# Unk zinc finger (UNK), Sus scrofa

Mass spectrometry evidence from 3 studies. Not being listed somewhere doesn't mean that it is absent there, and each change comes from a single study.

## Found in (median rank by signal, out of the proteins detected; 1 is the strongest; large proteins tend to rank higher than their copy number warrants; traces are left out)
- liver: #2700 of 5600 (1 study)
- endometrium: #3400 of 5100 (1 study)
- pancreatic ductal organoids: #5700 of 8300 (1 study)